# baz Bazooka, isoform A in Drosophila melanogaster [Q9VX75]

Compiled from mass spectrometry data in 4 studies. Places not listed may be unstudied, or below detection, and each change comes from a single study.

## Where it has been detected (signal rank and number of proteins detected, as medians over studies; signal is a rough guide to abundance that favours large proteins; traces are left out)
  testis  #3100 of 5700 (1 study)
  prepupa  #4100 of 6900 (1 study)

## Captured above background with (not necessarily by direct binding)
  anti-GFP pull-downs from salivary glands of third instar Drosophila melanogaster larvae; MIM-Emerald pull-down vs yw control pull-down: 4.7× (n=4)

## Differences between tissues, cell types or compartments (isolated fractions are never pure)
  Drosophila melanogaster; jump muscle vs flight muscle: 5.3× lower (n=2)